== ABRACL (Costars family protein ABRACL) in Bos taurus ==

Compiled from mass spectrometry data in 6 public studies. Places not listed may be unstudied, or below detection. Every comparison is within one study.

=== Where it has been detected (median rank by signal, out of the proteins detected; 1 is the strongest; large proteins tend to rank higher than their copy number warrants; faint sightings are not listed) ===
• granulosa cells [#190 of 4100 (1 study)]
• submandibular gland [#630 of 3100 (1 study)]
• MDBK cells [#890 of 3100 (1 study)]
• MDBK cells (Bos taurus with Caprine alphaherpesvirus 1) [#930 of 3100 (1 study)]
• rumen epithelium [#1600 of 3000 (1 study)]
• kidney [#2500 of 5200 (1 study)]
• testis [#2600 of 4400 (1 study)]